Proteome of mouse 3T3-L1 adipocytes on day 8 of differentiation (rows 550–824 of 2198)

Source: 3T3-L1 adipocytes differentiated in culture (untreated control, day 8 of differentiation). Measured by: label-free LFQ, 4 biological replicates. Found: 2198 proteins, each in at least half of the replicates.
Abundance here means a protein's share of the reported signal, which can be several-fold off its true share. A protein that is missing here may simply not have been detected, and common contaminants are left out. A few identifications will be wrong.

Cnpy2 [Q9QXT0]: 380 ppm; Tmem43 [Q9DBS1]: 380 ppm; Anp32a [O35381]: 380 ppm; Arpc4 [P59999]: 380 ppm; Aars1 [Q8BGQ7]: 370 ppm; Ola1 [Q9CZ30]: 370 ppm; Snu13 [Q9D0T1]: 370 ppm; Tmem120a [Q8C1E7]: 370 ppm; Acot2 [Q9QYR9]: 370 ppm; Qdpr [Q8BVI4]: 370 ppm; Ube2v1/Ube2v2 [Q9CZY3]: 370 ppm.
Cct3 [P80318]: 360 ppm; Fkbp4 [P30416]: 360 ppm; Tars1 [Q9D0R2]: 360 ppm; Ddost [O54734]: 360 ppm; Glrx5 [Q80Y14]: 360 ppm; Psma4 [Q9R1P0]: 360 ppm; Clic4 [Q9QYB1]: 360 ppm; Tardbp [Q921F2]: 360 ppm; Nars1 [Q8BP47]: 360 ppm; Uqcrb [Q9D855]: 360 ppm; Atp6v1g1 [Q9CR51]: 350 ppm.
Elavl1 [P70372]: 350 ppm; Rpl28 [P41105]: 350 ppm; Fkbp10 [Q61576]: 350 ppm; Oat [P29758]: 350 ppm; Arpc5 [Q9CPW4]: 350 ppm; Dars1 [Q922B2]: 350 ppm; Aldh9a1 [Q9JLJ2]: 340 ppm; Cpt2 [P52825]: 340 ppm; Psmd4 [O35226]: 340 ppm; Prkcsh [O08795]: 340 ppm; Vps29 [Q9QZ88]: 340 ppm.
Ndufa2 [Q9CQ75]: 340 ppm; Hmga2 [P52927]: 340 ppm; Serbp1 [Q9CY58]: 340 ppm; Uap1l1 [Q3TW96]: 330 ppm; Pgls [Q9CQ60]: 330 ppm; Snd1 [Q78PY7]: 330 ppm; Atic [Q9CWJ9]: 330 ppm; Cxcl12 [P40224]: 330 ppm; Sparc [P07214]: 330 ppm; Tln1 [P26039]: 330 ppm; Adsl [P54822]: 330 ppm.
Ech1 [O35459]: 330 ppm; Pcyox1 [Q9CQF9]: 330 ppm; Nedd8 [P29595]: 330 ppm; Mvp [Q9EQK5]: 330 ppm; Hexa [P29416]: 330 ppm; Txnl1 [Q8CDN6]: 330 ppm; Q91V76 (Ester hydrolase C11orf54 homolog): 330 ppm; Myg1 [Q9JK81]: 330 ppm; Rpl36a [P83882]: 330 ppm, seen in 3 of 4; Ddx39b [Q9Z1N5]: 320 ppm; G6pdx [Q00612]: 320 ppm.
Cct7 [P80313]: 320 ppm; Man2b1 [O09159]: 320 ppm; Ganab [Q8BHN3]: 320 ppm; H2-L [P01897]: 320 ppm; Timm44 [O35857]: 320 ppm; Me1 [P06801]: 320 ppm; Rtn3 [Q9ES97]: 320 ppm; Flnb [Q80X90]: 320 ppm; Grpel1 [Q99LP6]: 310 ppm; Pdhx [Q8BKZ9]: 310 ppm; Pck2 [Q8BH04]: 310 ppm.
Snrpd3 [P62320]: 310 ppm; Snrpd2 [P62317]: 310 ppm; Tpm1 [P58771]: 310 ppm; H2ax [P27661]: 310 ppm; Hdgf [P51859]: 310 ppm; Eif4h [Q9WUK2]: 310 ppm; Dync1h1 [Q9JHU4]: 310 ppm; Copa [Q8CIE6]: 310 ppm; Isoc2a [P85094]: 310 ppm; Cox5b [P19536]: 310 ppm; Gla [P51569]: 310 ppm.
Khsrp [Q3U0V1]: 310 ppm; Sec13 [Q9D1M0]: 310 ppm; Prkar2b [P31324]: 300 ppm; Lamtor1 [Q9CQ22]: 300 ppm; Mtap [Q9CQ65]: 300 ppm; Por [P37040]: 300 ppm; Glo1 [Q9CPU0]: 300 ppm; Ndufs3 [Q9DCT2]: 300 ppm; Psmb3 [Q9R1P1]: 300 ppm; Mpc1 [P63030]: 300 ppm; Ppp1ca [P62137]: 300 ppm.
Snx2 [Q9CWK8]: 300 ppm; Txndc17 [Q9CQM5]: 300 ppm; Timm50 [Q9D880]: 300 ppm; Pcna [P17918]: 300 ppm; Ahcyl1 [Q80SW1]: 300 ppm; Tubb2a/Tubb2b [Q7TMM9]: 300 ppm; Timm8a1 [Q9WVA2]: 300 ppm; Grn [P28798]: 300 ppm; Nono [Q99K48]: 300 ppm; Psmb2 [Q9R1P3]: 300 ppm; Eif4g1 [Q6NZJ6]: 300 ppm.
Scd1 [P13516]: 300 ppm; Ube2d3/Ube2d2 [P61079]: 300 ppm; Map4 [P27546]: 300 ppm; Cyb5b [Q9CQX2]: 300 ppm; Cpsf6 [Q6NVF9]: 300 ppm; Sec61a1 [P61620]: 300 ppm; Gdi1 [P50396]: 300 ppm; Vamp3 [P63024]: 300 ppm; Macroh2a1 [Q9QZQ8]: 300 ppm; Ehd1 [Q9WVK4]: 300 ppm; Cox6b1 [P56391]: 300 ppm.
Hk2 [O08528]: 300 ppm; Mccc1 [Q99MR8]: 300 ppm; Hexb [P20060]: 300 ppm; Fam162a [Q9D6U8]: 300 ppm; Man2b2 [O54782]: 290 ppm; Actr1b [Q8R5C5]: 290 ppm; Ak3 [Q9WTP7]: 290 ppm; Acsf2 [Q8VCW8]: 290 ppm; Dad1 [P61804]: 290 ppm; Pgrmc2 [Q80UU9]: 290 ppm; Plin3 [Q9DBG5]: 290 ppm.
Hebp1 [Q9R257]: 290 ppm; Epdr1 [Q99M71]: 290 ppm; Ndufb3 [Q9CQZ6]: 290 ppm; Dhx9 [O70133]: 290 ppm; Tfg [Q9Z1A1]: 290 ppm; Clpp [O88696]: 290 ppm; Naga [Q9QWR8]: 290 ppm; Lap3 [Q9CPY7]: 280 ppm; Uqcrfs1 [Q9CR68]: 280 ppm; Tubb6 [Q922F4]: 280 ppm; Acot7 [Q91V12]: 280 ppm.
Rcn3 [Q8BH97]: 280 ppm; Actr1a [P61164]: 280 ppm; Col5a1 [O88207]: 280 ppm; Ndufs4 [Q9CXZ1]: 280 ppm; Aoc3 [O70423]: 280 ppm; Tomm70 [Q9CZW5]: 280 ppm; Acadsb [Q9DBL1]: 280 ppm; Lrpap1 [P55302]: 280 ppm; Naxe [Q8K4Z3]: 280 ppm; Lman1 [Q9D0F3]: 280 ppm; Ugp2 [Q91ZJ5]: 280 ppm.
Igf2bp2 [Q5SF07]: 280 ppm; Sec22b [O08547]: 280 ppm; Btf3 [Q64152]: 280 ppm; Erp29 [P57759]: 280 ppm; Prps1/Prps2 [Q9D7G0]: 280 ppm; Arsb [P50429]: 280 ppm; Psmc1 [P62192]: 280 ppm; Fth1 [P09528]: 280 ppm; Slc25a11 [Q9CR62]: 270 ppm; Ddx3x/D1Pas1/Ddx3y [Q62167]: 270 ppm; Pgrmc1 [O55022]: 270 ppm.
Tcp1 [P11983]: 270 ppm; Rps10 [P63325]: 270 ppm; Bcl2l13 [P59017]: 270 ppm; Ndufa10 [Q99LC3]: 270 ppm; Rer1 [Q9CQU3]: 270 ppm; Letm1 [Q9Z2I0]: 270 ppm; Sri [Q6P069]: 270 ppm; Coq9 [Q8K1Z0]: 270 ppm; Grhpr [Q91Z53]: 270 ppm; Ugt1a6b [K9J7B2]: 270 ppm; Pcolce [Q61398]: 270 ppm.
Cpq [Q9WVJ3]: 270 ppm; Cmpk1 [Q9DBP5]: 270 ppm; Got1 [P05201]: 260 ppm; Bckdha [P50136]: 260 ppm; Atl3 [Q91YH5]: 260 ppm; Tpd52l2 [Q9CYZ2]: 260 ppm; Cbx3 [P23198]: 260 ppm; Sar1a [P36536]: 260 ppm; Abhd5 [Q9DBL9]: 260 ppm; Ftl1 [P29391]: 260 ppm; Acp1 [Q9D358]: 260 ppm.
Atp6v1e1 [P50518]: 260 ppm; Copb1 [Q9JIF7]: 260 ppm; Fdps [Q920E5]: 260 ppm; Atp1a1 [Q8VDN2]: 260 ppm; Ap2m1 [P84091]: 260 ppm; Bsg [P18572]: 260 ppm; Mat2a [Q3THS6]: 260 ppm; Akr7a2 [Q8CG76]: 260 ppm; Rcn1 [Q05186]: 260 ppm; Erlin2 [Q8BFZ9]: 260 ppm; Naglu [O88325]: 260 ppm.
Hdlbp [Q8VDJ3]: 260 ppm; Ssr4 [Q62186]: 260 ppm; Rala/Ralb [P63321]: 260 ppm; Lpcat3 [Q91V01]: 260 ppm; Copg1 [Q9QZE5]: 250 ppm; Cavin3 [Q91VJ2]: 250 ppm; Sgta [Q8BJU0]: 250 ppm; Bckdhb [Q6P3A8]: 250 ppm; Psmd11 [Q8BG32]: 250 ppm; Ywhah [P68510]: 250 ppm; Blmh [Q8R016]: 250 ppm.
Psme2 [P97372]: 250 ppm; Ap2b1 [Q9DBG3]: 250 ppm; Pycr2 [Q922Q4]: 250 ppm; Echdc1 [Q9D9V3]: 250 ppm; Hnrnpa0 [Q9CX86]: 250 ppm; Bzw2 [Q91VK1]: 250 ppm; Uso1 [Q9Z1Z0]: 250 ppm; Ndufa9 [Q9DC69]: 250 ppm; Samm50 [Q8BGH2]: 250 ppm; Tomm40 [Q9QYA2]: 250 ppm; Isoc1 [Q91V64]: 250 ppm.
Ewsr1 [Q61545]: 250 ppm; Nucb1 [Q02819]: 250 ppm; Cnn2 [Q08093]: 250 ppm; Mlec [Q6ZQI3]: 240 ppm; Chchd2 [Q9D1L0]: 240 ppm; Caprin1 [Q60865]: 240 ppm; Stat1 [P42225]: 240 ppm; Yme1l1 [O88967]: 240 ppm; Vapa [Q9WV55]: 240 ppm; Dynlrb1 [P62627]: 240 ppm; Dhrs4 [Q99LB2]: 240 ppm.
Lta4h [P24527]: 240 ppm; Psmd1 [Q3TXS7]: 240 ppm; Lmnb1 [P14733]: 240 ppm; Psmd14 [O35593]: 240 ppm; Ndufa13 [Q9ERS2]: 240 ppm; Triobp [Q99KW3]: 240 ppm; Aldh4a1 [Q8CHT0]: 240 ppm; Eif4b [Q8BGD9]: 240 ppm; Picalm [Q7M6Y3]: 240 ppm; Agpat2 [Q8K3K7]: 240 ppm; Mgst3 [Q9CPU4]: 240 ppm.
Ndufv1 [Q91YT0]: 240 ppm; Rars1 [Q9D0I9]: 240 ppm; Lrpprc [Q6PB66]: 240 ppm; Surf4 [Q64310]: 240 ppm; Uqcrq [Q9CQ69]: 240 ppm; Psmd3 [P14685]: 230 ppm; Ppp1r12a [Q9DBR7]: 230 ppm; Fbl [P35550]: 230 ppm; Gmds [Q8K0C9]: 230 ppm; Ppp2r1b [Q7TNP2]: 230 ppm; Ptn [P63089]: 230 ppm.
Dsp [E9Q557]: 230 ppm; Ugdh [O70475]: 230 ppm; Tuba1a/Tuba3a [P68369]: 230 ppm; Tsfm [Q9CZR8]: 230 ppm; Clybl [Q8R4N0]: 230 ppm; Ndufa8 [Q9DCJ5]: 230 ppm; Stom [P54116]: 230 ppm; Dnpep [Q9Z2W0]: 230 ppm; Xpnpep1 [Q6P1B1]: 230 ppm; Psmc6 [P62334]: 230 ppm; Glb1 [P23780]: 230 ppm.
Psmc2 [P46471]: 230 ppm; Dnajb11 [Q99KV1]: 230 ppm; Slc3a2 [P10852]: 230 ppm; Nxn [P97346]: 230 ppm; Comt [O88587]: 230 ppm; Mccc2 [Q3ULD5]: 230 ppm; Lpp [Q8BFW7]: 230 ppm; Hnrnph2 [P70333]: 230 ppm; Rps29 [P62274]: 230 ppm; Yars1 [Q91WQ3]: 230 ppm; Chmp4b [Q9D8B3]: 230 ppm.
Xdh [Q00519]: 230 ppm; Ass1 [P16460]: 230 ppm; Lgals3 [P16110]: 230 ppm; Arpc2 [Q9CVB6]: 230 ppm; Ppp2ca/Ppp2cb [P63330]: 230 ppm; Gm2a [Q60648]: 230 ppm; Arpc3 [Q9JM76]: 230 ppm; Mybbp1a [Q7TPV4]: 220 ppm; Rab2a/Rab2b [P53994]: 220 ppm; Cpped1 [Q8BFS6]: 220 ppm; Nudt21 [Q9CQF3]: 220 ppm.